Title: Guanylate-binding protein 1 (gbp1) in Danio rerio

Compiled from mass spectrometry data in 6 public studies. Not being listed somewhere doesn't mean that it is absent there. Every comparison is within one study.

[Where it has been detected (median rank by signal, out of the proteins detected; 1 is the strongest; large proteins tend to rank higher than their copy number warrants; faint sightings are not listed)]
• atrium; no. 1200 of 5300 (1 study)
• ventricle; no. 1200 of 5000 (1 study)
• liver; no. 1900 of 5200 (1 study)
• PAC2 cells; no. 2100 of 6400 (1 study)
• eye; no. 1500 of 2700 (1 study)
• sperm; no. 2000 of 4700 (1 study)
• larval trunk; no. 2900 of 6800 (1 study)